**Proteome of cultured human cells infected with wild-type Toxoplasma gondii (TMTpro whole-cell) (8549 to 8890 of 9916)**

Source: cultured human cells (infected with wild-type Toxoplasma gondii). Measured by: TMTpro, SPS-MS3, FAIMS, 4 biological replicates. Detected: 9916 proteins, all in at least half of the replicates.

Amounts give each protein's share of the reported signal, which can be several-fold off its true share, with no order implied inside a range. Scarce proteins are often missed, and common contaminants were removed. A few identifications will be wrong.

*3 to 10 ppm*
Isobutyryl-CoA dehydrogenase, mitochondrial (ACAD8) from Homo sapiens; 2-aminoethanethiol dioxygenase (ADO) from Homo sapiens; Anaphase-promoting complex subunit 2 (ANAPC2) from Homo sapiens; ADP-ribosylation factor-like protein 1 (ARL1) from Homo sapiens; ASNSD1 upstream open reading frame protein (ASDURF) from Homo sapiens; ATP synthase F(0) complex subunit j, mitochondrial (ATP5MJ) from Homo sapiens; Carnosine N-methyltransferase (CARNMT1) from Homo sapiens; Centrosomal protein of 72 kDa (CEP72) from Homo sapiens; Coiled-coil-helix-coiled-coil-helix domain-containing protein 7 (CHCHD7) from Homo sapiens; Bifunctional coenzyme A synthase (COASY) from Homo sapiens; Collagen alpha-1(VIII) chain (COL8A1) from Homo sapiens; DDB1- and CUL4-associated factor 11 (DCAF11) from Homo sapiens; Dedicator of cytokinesis protein 1 (DOCK1) from Homo sapiens; Transcription factor E4F1 (E4F1) from Homo sapiens; Epidermal growth factor-like protein 7 (EGFL7) from Homo sapiens; ELMO domain-containing protein 2 (ELMOD2) from Homo sapiens; DNA excision repair protein ERCC-6 (ERCC6) from Homo sapiens; Ena/VASP-like protein (EVL) from Homo sapiens; Protein NOXP20 (FAM114A1) from Homo sapiens; Guanine deaminase (GDA) from Homo sapiens; Histone deacetylase 7 (HDAC7) from Homo sapiens; Protein Hook homolog 2 (HOOK2) from Homo sapiens; BLOC-2 complex member HPS6 (HPS6) from Homo sapiens; BTB/POZ domain-containing protein KCTD9 (KCTD9) from Homo sapiens; Kelch-like protein 22 (KLHL22) from Homo sapiens; LINE-1 retrotransposable element ORF1 protein (L1RE1) from Homo sapiens; Lipoyl synthase, mitochondrial (LIAS) from Homo sapiens; LIX1-like protein (LIX1L) from Homo sapiens; Leucine-rich repeat-containing protein 57 (LRRC57) from Homo sapiens.
Guanine nucleotide exchange factor DBS (MCF2L) from Homo sapiens; Mesoderm induction early response protein 2 (MIER2) from Homo sapiens; Transcription termination factor 1, mitochondrial (MTERF1) from Homo sapiens; NADH dehydrogenase [ubiquinone] 1 subunit C2 (NDUFC2/NDUFC2-KCTD14) from Homo sapiens; Nucleoside diphosphate kinase, mitochondrial (NME4) from Homo sapiens; U8 snoRNA-decapping enzyme (NUDT16) from Homo sapiens; OTU domain-containing protein 4 (OTUD4) from Homo sapiens; Protein mono-ADP-ribosyltransferase PARP12 (PARP12) from Homo sapiens; Pterin-4-alpha-carbinolamine dehydratase (PCBD1) from Homo sapiens; Proteasome subunit beta type-3 (PSMB3) from Homo sapiens; Ras-related protein Rab-12 (RAB12) from Homo sapiens; E3 ubiquitin-protein ligase RNF6 (RNF6) from Homo sapiens; Reticulon-4 receptor (RTN4R) from Homo sapiens; Sentrin-specific protease 6 (SENP6) from Homo sapiens; Spindle and kinetochore-associated protein 3 (SKA3) from Homo sapiens; Neutral amino acid transporter A (SLC1A4) from Homo sapiens; Small acidic protein (SMAP) from Homo sapiens; Nonsense-mediated mRNA decay factor SMG7 (SMG7) from Homo sapiens; Sorting nexin-15 (SNX15) from Homo sapiens; Sorting nexin-7 (SNX7) from Homo sapiens; Vinexin (SORBS3) from Homo sapiens; SCL-interrupting locus protein (STIL) from Homo sapiens; Syntaxin-17 (STX17) from Homo sapiens; Synergin gamma (SYNRG) from Homo sapiens; peptidyl-tRNA hydrolase (TGGT1_211240) from Toxoplasma gondii; Zinc finger (CCCH type) motif-containing protein (TGGT1_213400) from Toxoplasma gondii; RING-type domain-containing protein (TGGT1_220570) from Toxoplasma gondii; Transmembrane protein (TGGT1_224340) from Toxoplasma gondii; Serine aminopeptidase S33 domain-containing protein (TGGT1_226390) from Toxoplasma gondii.
JmjC domain-containing protein (TGGT1_226840) from Toxoplasma gondii; RING-type domain-containing protein (TGGT1_231930) from Toxoplasma gondii; SWIB/MDM2 domain-containing protein (TGGT1_232220) from Toxoplasma gondii; Origin recognition complex subunit 5 C-terminal domain-containing protein (TGGT1_232970) from Toxoplasma gondii; Uncharacterized protein (TGGT1_239087) from Toxoplasma gondii; Myosin heavy chain (TGGT1_241710) from Toxoplasma gondii; Uncharacterized protein (TGGT1_244600) from Toxoplasma gondii; Origin recognition complex subunit 2 protein (TGGT1_245570) from Toxoplasma gondii; RNA polymerase II associated Paf1 complex component PAF1 (TGGT1_249680) from Toxoplasma gondii; Uncharacterized protein (TGGT1_254530) from Toxoplasma gondii; Uncharacterized protein (TGGT1_257300) from Toxoplasma gondii; Macrophage erythroblast attacher (TGGT1_265390) from Toxoplasma gondii; Uncharacterized protein (TGGT1_269450) from Toxoplasma gondii; Calcium binding egf domain-containing protein (TGGT1_269930) from Toxoplasma gondii; Uncharacterized protein (TGGT1_270610) from Toxoplasma gondii; Serine esterase (DUF676) protein (TGGT1_271800) from Toxoplasma gondii; ABC transporter transmembrane region domain-containing protein (TGGT1_273360) from Toxoplasma gondii; Regulator of chromosome condensation (RCC1) repeat-containing protein (TGGT1_280770) from Toxoplasma gondii; Uncharacterized protein (TGGT1_285480) from Toxoplasma gondii; UBX domain-containing protein (TGGT1_288340) from Toxoplasma gondii; SWI2/SNF2-containing protein (TGGT1_291090) from Toxoplasma gondii; Uncharacterized protein (TGGT1_304700) from Toxoplasma gondii; GPI inositol-deacylase (TGGT1_310350) from Toxoplasma gondii; Uncharacterized protein (TGGT1_311010) from Toxoplasma gondii; Uncharacterized protein (TGGT1_311140) from Toxoplasma gondii; Uncharacterized protein (TGGT1_313495) from Toxoplasma gondii; Dynactin subunit 5 (TGGT1_313820) from Toxoplasma gondii; Uncharacterized protein (TGGT1_314265) from Toxoplasma gondii; Kinesin motor domain-containing protein (TGGT1_319710) from Toxoplasma gondii.
Transcriptional-regulating factor 1 (TRERF1) from Homo sapiens; tRNA 2'-phosphotransferase 1 (TRPT1) from Homo sapiens; tRNA-splicing endonuclease subunit Sen2 (TSEN2) from Homo sapiens; Speckle targeted PIP5K1A-regulated poly(A) polymerase (TUT1) from Homo sapiens; Ubiquitin-like domain-containing CTD phosphatase 1 (UBLCP1) from Homo sapiens; E3 ubiquitin-protein ligase UBR2 (UBR2) from Homo sapiens; UBX domain-containing protein 8 (UBXN8) from Homo sapiens; Ubiquitin carboxyl-terminal hydrolase 37 (USP37) from Homo sapiens; Methylosome protein WDR77 (WDR77) from Homo sapiens; Zinc finger CCCH domain-containing protein 10 (ZC3H10) from Homo sapiens; Palmitoyltransferase ZDHHC2 (ZDHHC2) from Homo sapiens; AN1-type zinc finger protein 1 (ZFAND1) from Homo sapiens; Zinc finger protein-like 1 (ZFPL1) from Homo sapiens; Zinc finger protein 219 (ZNF219) from Homo sapiens; Zinc finger protein 263 (ZNF263) from Homo sapiens.

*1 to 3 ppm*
ATP-binding cassette sub-family C member 10 (ABCC10) from Homo sapiens; ATPase family gene 2 protein homolog A (AFG2A) from Homo sapiens; Arf-GAP with GTPase, ANK repeat and PH domain-containing protein 1 (AGAP1) from Homo sapiens; A-kinase anchor protein 10, mitochondrial (AKAP10) from Homo sapiens; Alpha-ketoglutarate-dependent dioxygenase alkB homolog 7, mitochondrial (ALKBH7) from Homo sapiens; Serine/threonine-protein phosphatase 6 regulatory ankyrin repeat subunit C (ANKRD52) from Homo sapiens; AP-1 complex subunit sigma-1A (AP1S1) from Homo sapiens; E3 ubiquitin-protein ligase ARIH2 (ARIH2) from Homo sapiens; PRA1 family protein 3 (ARL6IP5) from Homo sapiens; Armadillo repeat-containing protein 10 (ARMC10) from Homo sapiens; Autophagy-related protein 101 (ATG101) from Homo sapiens; Ubiquitin-like modifier-activating enzyme ATG7 (ATG7) from Homo sapiens; Phospholipid-transporting ATPase IG (ATP11C) from Homo sapiens; Ataxin-7-like protein 2 (ATXN7L2) from Homo sapiens.
Axin-1 (AXIN1) from Homo sapiens; Beta-1,4 N-acetylgalactosaminyltransferase 1 (B4GALNT1) from Homo sapiens; Breakpoint cluster region protein (BCR) from Homo sapiens; Transcription factor TFIIIB component B'' homolog (BDP1) from Homo sapiens; Integrator complex assembly factor BRAT1 (BRAT1) from Homo sapiens; Synaptic plasticity regulator PANTS (C22orf39) from Homo sapiens; UPF0415 protein C7orf25 (C7orf25) from Homo sapiens; Calcium/calmodulin-dependent protein kinase kinase 1 (CAMKK1) from Homo sapiens; Voltage-dependent calcium channel beta subunit-associated regulatory protein (CBARP) from Homo sapiens; Protein chibby homolog 1 (CBY1) from Homo sapiens; Cyclin-dependent kinase 7 (CDK7) from Homo sapiens; Centrosomal AT-AC splicing factor (CENATAC) from Homo sapiens; Centrosomal protein of 152 kDa (CEP152) from Homo sapiens; Centrosomal protein 43 (CEP43) from Homo sapiens.
Centrosomal protein CEP57L1 (CEP57L1) from Homo sapiens; Coiled-coil-helix-coiled-coil-helix domain-containing protein 10, mitochondrial (CHCHD10) from Homo sapiens; H(+)/Cl(-) exchange transporter 4 (CLCN4) from Homo sapiens; Cytoplasmic polyadenylation element-binding protein 2 (CPEB2/CPEB3) from Homo sapiens; Cytoplasmic tRNA 2-thiolation protein 1 (CTU1) from Homo sapiens; Ubiquitin carboxyl-terminal hydrolase CYLD (CYLD) from Homo sapiens; Cytochrome P450 1B1 (CYP1B1) from Homo sapiens; Diacylglycerol lipase-beta (DAGLB) from Homo sapiens; Deoxycytidylate deaminase (DCTD) from Homo sapiens; Probable ATP-dependent RNA helicase DDX59 (DDX59) from Homo sapiens; Microprocessor complex subunit DGCR8 (DGCR8) from Homo sapiens; Dipeptidyl peptidase 9 (DPP9) from Homo sapiens; Dpy-19 like C-mannosyltransferase 1 (DPY19L1) from Homo sapiens; Ectonucleoside triphosphate diphosphohydrolase 4 (ENTPD4) from Homo sapiens.
Exocyst complex component 3 (EXOC3) from Homo sapiens; Exostosin-like 2 (EXTL2) from Homo sapiens; Filamin-binding LIM protein 1 (FBLIM1) from Homo sapiens; F-box only protein 28 (FBXO28) from Homo sapiens; F-box only protein 38 (FBXO38) from Homo sapiens; FH1/FH2 domain-containing protein 1 (FHOD1) from Homo sapiens; Formin-like protein 1 (FMNL1) from Homo sapiens; Plasma alpha-L-fucosidase (FUCA2) from Homo sapiens; GA-binding protein alpha chain (GABPA) from Homo sapiens; Glycosyltransferase 8 domain-containing protein 1 (GLT8D1) from Homo sapiens; GDP-mannose 4,6 dehydratase (GMDS) from Homo sapiens; Mannose-1-phosphate guanylyltransferase catalytic subunit beta (GMPPB) from Homo sapiens; Histone H2AX (H2AX) from Homo sapiens; Transcription factor HES-1 (HES1) from Homo sapiens.
Adenosine 5'-monophosphoramidase HINT3 (HINT3) from Homo sapiens; 3-hydroxy-3-methylglutaryl-coenzyme A reductase (HMGCR) from Homo sapiens; Homeobox protein Hox-C13 (HOXC13/HOXA13) from Homo sapiens; Mitochondrial inner membrane protease subunit 2 (IMMP2L) from Homo sapiens; Inhibitor of growth protein 1 (ING1) from Homo sapiens; Insulin receptor (INSR) from Homo sapiens; Interleukin-1 receptor-associated kinase-like 2 (IRAK2) from Homo sapiens; Insulin receptor substrate 2 (IRS2) from Homo sapiens; Ubiquitin-like protein ISG15 (ISG15) from Homo sapiens; Krueppel-like factor 12 (KLF12) from Homo sapiens; Krueppel-like factor 2 (KLF2) from Homo sapiens; Kelch domain-containing protein 4 (KLHDC4) from Homo sapiens; Lethal(3)malignant brain tumor-like protein 2 (L3MBTL2) from Homo sapiens; Laminin subunit alpha-1 (LAMA1) from Homo sapiens.
Glutathione S-transferase LANCL1 (LANCL1) from Homo sapiens; Leukemia inhibitory factor receptor (LIFR) from Homo sapiens; Protein lin-9 homolog (LIN9) from Homo sapiens; Macrophage immunometabolism regulator (MACIR) from Homo sapiens; MAP kinase-activating death domain protein (MADD) from Homo sapiens; Microtubule-associated protein 2 (MAP2) from Homo sapiens; Mitogen-activated protein kinase kinase kinase 20 (MAP3K20) from Homo sapiens; Mitogen-activated protein kinase 8 (MAPK8) from Homo sapiens; Hepatocyte growth factor receptor (MET) from Homo sapiens; Methyltransferase-like 26 (METTL26) from Homo sapiens; RNA-binding protein MEX3A (MEX3A) from Homo sapiens; Calcium uptake protein 2, mitochondrial (MICU2) from Homo sapiens; Vacuolar fusion protein MON1 homolog B (MON1B) from Homo sapiens; Protein MON2 homolog (MON2) from Homo sapiens.
Microtubule cross-linking factor 2 (MTCL2) from Homo sapiens; Mitochondrial ribosome-associated GTPase 2 (MTG2) from Homo sapiens; Mitotic-spindle organizing protein 1 (MZT1) from Homo sapiens; N-alpha-acetyltransferase 25, NatB auxiliary subunit (NAA25) from Homo sapiens; ATP-dependent (S)-NAD(P)H-hydrate dehydratase (NAXD) from Homo sapiens; Nuclear receptor coactivator 2 (NCOA2) from Homo sapiens; Nectin-1 (NECTIN1) from Homo sapiens; Nectin-2 (NECTIN2) from Homo sapiens; Neuroepithelial cell-transforming gene 1 protein (NET1) from Homo sapiens; Non-structural maintenance of chromosomes element 4 homolog A (NSMCE4A) from Homo sapiens; Endonuclease III-like protein 1 (NTHL1) from Homo sapiens; Esterase OVCA2 (OVCA2) from Homo sapiens; Proteasomal ATPase-associated factor 1 (PAAF1) from Homo sapiens; PABIR family member 2 (PABIR2) from Homo sapiens.
Polyadenylate-binding protein 4-like (PABPC4L) from Homo sapiens; [Pyruvate dehydrogenase (acetyl-transferring)] kinase isozyme 1, mitochondrial (PDK1) from Homo sapiens; Peroxisomal membrane protein PEX14 (PEX14) from Homo sapiens; Pleckstrin homology-like domain family B member 1 (PHLDB1) from Homo sapiens; E3 ubiquitin-protein ligase Praja-2 (PJA2) from Homo sapiens; Phospholipase D2 (PLD2) from Homo sapiens; Polyisoprenoid diphosphate/phosphate phosphohydrolase PLPP6 (PLPP6) from Homo sapiens; Pogo transposable element with KRAB domain (POGK) from Homo sapiens; Protein phosphatase 1F (PPM1F) from Homo sapiens; Protein phosphatase 1 regulatory subunit 14B (PPP1R14B) from Homo sapiens; PRELI domain containing protein 3B (PRELID3B) from Homo sapiens; Protein PRR14L (PRR14L) from Homo sapiens; Pentatricopeptide repeat-containing protein 2, mitochondrial (PTCD2) from Homo sapiens; Tyrosine-protein phosphatase non-receptor type 9 (PTPN9) from Homo sapiens.
R3H domain-containing protein 4 (R3HDM4) from Homo sapiens; Rab11 family-interacting protein 3 (RAB11FIP3) from Homo sapiens; Rab GTPase-activating protein 1-like (RABGAP1L) from Homo sapiens; Ras-related protein Ral-B (RALB) from Homo sapiens; Rap guanine nucleotide exchange factor 6 (RAPGEF6) from Homo sapiens; Ras association domain-containing protein 1 (RASSF1) from Homo sapiens; Probable RNA-binding protein 18 (RBM18) from Homo sapiens; Retinol dehydrogenase 14 (RDH14) from Homo sapiens; DNA-binding protein RFX7 (RFX7) from Homo sapiens; Rho-related GTP-binding protein RhoC (RHOC) from Homo sapiens; Ribosomal oxygenase 2 (RIOX2) from Homo sapiens; RecQ-mediated genome instability protein 2 (RMI2) from Homo sapiens; E3 ubiquitin-protein ligase RNF220 (RNF220) from Homo sapiens; RNA polymerase II-associated protein 1 (RPAP1) from Homo sapiens.
Ras-related GTP-binding protein C (RRAGC/RRAGD) from Homo sapiens; Retrotransposon Gag-like protein 8A (RTL8A) from Homo sapiens; Store-operated calcium entry-associated regulatory factor (SARAF) from Homo sapiens; Selenoprotein K (SELENOK) from Homo sapiens; Semaphorin-3C (SEMA3C) from Homo sapiens; Vesicle transport protein SFT2C (SFT2D3) from Homo sapiens; Sideroflexin-2 (SFXN2) from Homo sapiens; Long-chain fatty acid transport protein 3 (SLC27A3) from Homo sapiens; SWI/SNF-related matrix-associated actin-dependent regulator of chromatin subfamily A containing DEAD/H box 1 (SMARCAD1) from Homo sapiens; Nonsense-mediated mRNA decay factor SMG8 (SMG8) from Homo sapiens; Histone-lysine N-methyltransferase SMYD1 (SMYD1) from Homo sapiens; Spermatogenesis-associated protein 20 (SPATA20) from Homo sapiens; SPRY domain-containing protein 4 (SPRYD4) from Homo sapiens; Striatin-interacting protein 1 (STRIP1) from Homo sapiens.
Syntaxin-3 (STX3) from Homo sapiens; TBC1 domain family member 13 (TBC1D13) from Homo sapiens; Transcription elongation factor A N-terminal and central domain-containing protein 2 (TCEANC2) from Homo sapiens; Tyrosyl-DNA phosphodiesterase 2 (TDP2) from Homo sapiens; Transforming growth factor beta-2 proprotein (TGFB2) from Homo sapiens; Putative methylase (TGGT1_202360) from Toxoplasma gondii; Glycine cleavage H-protein (TGGT1_202960) from Toxoplasma gondii; Uncharacterized protein (TGGT1_203860) from Toxoplasma gondii; Capping alpha-like subunit (TGGT1_208390) from Toxoplasma gondii; Proteasome maturation factor ump1 protein (TGGT1_209090) from Toxoplasma gondii; Uncharacterized protein (TGGT1_212900) from Toxoplasma gondii; Protease prsW family protein (TGGT1_215010) from Toxoplasma gondii; Defects in morphology 1 (TGGT1_215550) from Toxoplasma gondii; Putative Gas41 (TGGT1_215730) from Toxoplasma gondii.
Putative helicase (TGGT1_215990) from Toxoplasma gondii; Uncharacterized protein (TGGT1_216055) from Toxoplasma gondii; Oxidoreductase, 2OG-Fe(II) oxygenase family protein (TGGT1_221270) from Toxoplasma gondii; Uncharacterized protein (TGGT1_221280) from Toxoplasma gondii; Uncharacterized protein (TGGT1_222240) from Toxoplasma gondii; Transmembrane protein (TGGT1_222440) from Toxoplasma gondii; Adaptor complexes medium subunit family protein (TGGT1_224160) from Toxoplasma gondii; Putative exosome component 2 (TGGT1_224860) from Toxoplasma gondii; inositol-pentakisphosphate 2-kinase (TGGT1_225190) from Toxoplasma gondii; Cytidyltransferase-like domain-containing protein (TGGT1_230990) from Toxoplasma gondii; Uncharacterized protein (TGGT1_232560) from Toxoplasma gondii; PET112 family, C terminal region domain-containing protein (TGGT1_233838) from Toxoplasma gondii; CCR4-Not complex component Not N-terminal domain-containing protein (TGGT1_234640) from Toxoplasma gondii; Uncharacterized protein (TGGT1_235160) from Toxoplasma gondii.
Prenylcysteine oxidase (TGGT1_236010) from Toxoplasma gondii; Sec1 family protein (TGGT1_240740) from Toxoplasma gondii; Uncharacterized protein (TGGT1_242640) from Toxoplasma gondii; Dullard family phosphatase domain-containing protein (TGGT1_243990) from Toxoplasma gondii; Microneme-like protein (TGGT1_244180) from Toxoplasma gondii; Putative histone lysine methyltransferase, SET (TGGT1_246910) from Toxoplasma gondii; WD domain, G-beta repeat-containing protein (TGGT1_253060) from Toxoplasma gondii; Uncharacterized protein (TGGT1_254135) from Toxoplasma gondii; Putative ribosomal protein L11 (TGGT1_254380) from Toxoplasma gondii; Transporter, major facilitator family protein (TGGT1_258700) from Toxoplasma gondii; JmjC domain-containing protein C2orf60 (TGGT1_259210) from Toxoplasma gondii; Uncharacterized protein (TGGT1_260390) from Toxoplasma gondii; Transmembrane protein (TGGT1_261790) from Toxoplasma gondii; Tetratricopeptide repeat-containing protein (TGGT1_262700) from Toxoplasma gondii.
SWI2/SNF2-containing protein RAD26 (TGGT1_263140) from Toxoplasma gondii; 3-hydroxyisobutyrate dehydrogenase (TGGT1_263430) from Toxoplasma gondii; DEAD/DEAH box helicase domain-containing protein (TGGT1_263820) from Toxoplasma gondii; Ulp1 protease family, C-terminal catalytic domain-containing protein (TGGT1_265190) from Toxoplasma gondii; Inositol polyphosphate kinase (TGGT1_269060) from Toxoplasma gondii; DNA2/NAM7 helicase-like C-terminal domain-containing protein (TGGT1_270090) from Toxoplasma gondii; Uncharacterized protein (TGGT1_270890) from Toxoplasma gondii; Transmembrane protein (TGGT1_272370) from Toxoplasma gondii; WD domain, G-beta repeat-containing protein (TGGT1_275740) from Toxoplasma gondii; Ubiquinone biosynthesis protein COQ4 homolog, mitochondrial (TGGT1_275980) from Toxoplasma gondii; Uncharacterized protein (TGGT1_279410) from Toxoplasma gondii; Zinc finger, C3HC4 type (RING finger) domain-containing protein (TGGT1_281520) from Toxoplasma gondii; Uncharacterized protein (TGGT1_282090) from Toxoplasma gondii; Uncharacterized protein (TGGT1_283520) from Toxoplasma gondii.
Glycine cleavage T-protein (Aminomethyl transferase) domain-containing protein (TGGT1_283820) from Toxoplasma gondii; Uncharacterized protein (TGGT1_284645) from Toxoplasma gondii; Integral membrane bound transporter domain-containing protein (TGGT1_284780) from Toxoplasma gondii; Putative dihydrolipoamide acyltransferase (TGGT1_285680) from Toxoplasma gondii; AGC kinase (TGGT1_286470) from Toxoplasma gondii; Adenylate kinase (TGGT1_288320) from Toxoplasma gondii; Transmembrane protein (TGGT1_291320) from Toxoplasma gondii; Cytoadherence-linked asexual protein (TGGT1_294400) from Toxoplasma gondii; histidine--tRNA ligase (TGGT1_295050) from Toxoplasma gondii; Transmembrane protein (TGGT1_297330) from Toxoplasma gondii; Uncharacterized protein (TGGT1_297340) from Toxoplasma gondii; Uncharacterized protein (TGGT1_307020) from Toxoplasma gondii; Putative 50S ribosomal protein L33 (TGGT1_308930) from Toxoplasma gondii; WD domain, G-beta repeat-containing protein (TGGT1_310410) from Toxoplasma gondii.
Rhoptry protein ROP14 (TGGT1_315220) from Toxoplasma gondii; Uncharacterized protein (TGGT1_315460) from Toxoplasma gondii; Transmembrane protein (TGGT1_315820) from Toxoplasma gondii; Uncharacterized protein (TGGT1_316570A) from Toxoplasma gondii; t-SNARE coiled-coil homology domain-containing protein (TGGT1_319940) from Toxoplasma gondii; SAC3/GANP/THP3 conserved domain-containing protein (TGGT1_320610) from Toxoplasma gondii; Putative membrane protein (TGGT1_321340) from Toxoplasma gondii; Myosin-light-chain kinase (TGGT1_322100) from Toxoplasma gondii; Peroxynitrite isomerase THAP4 (THAP4) from Homo sapiens; Fructose-2,6-bisphosphatase TIGAR (TIGAR) from Homo sapiens; TIP41-like protein (TIPRL) from Homo sapiens; Transmembrane protein 245 (TMEM245) from Homo sapiens; Thioredoxin-related transmembrane protein 4 (TMX4) from Homo sapiens; Trinucleotide repeat-containing gene 6A protein (TNRC6A) from Homo sapiens.
Tonsoku-like protein (TONSL) from Homo sapiens; Trafficking protein particle complex subunit 6B (TRAPPC6B) from Homo sapiens; Tripartite motif-containing protein 44 (TRIM44) from Homo sapiens; Testis-specific Y-encoded-like protein 2 (TSPYL2) from Homo sapiens; Uracil-DNA glycosylase (UNG) from Homo sapiens; Uridine phosphorylase 1 (UPP1) from Homo sapiens; Ubiquinol-cytochrome c reductase complex assembly factor 1 (UQCC1) from Homo sapiens; Ubiquitin carboxyl-terminal hydrolase 24 (USP24) from Homo sapiens; Ubiquitin carboxyl-terminal hydrolase 42 (USP42) from Homo sapiens; WD repeat and FYVE domain-containing protein 1 (WDFY1) from Homo sapiens; Zinc finger CCHC-type and RNA-binding motif-containing protein 1 (ZCRB1) from Homo sapiens; Zinc finger TRAF-type-containing protein 1 (ZFTRAF1) from Homo sapiens; Zinc finger protein 354A (ZNF354A) from Homo sapiens; Zinc finger protein 48 (ZNF48) from Homo sapiens.
Zinc finger protein 670 (ZNF670) from Homo sapiens; Zinc finger protein 865 (ZNF865) from Homo sapiens.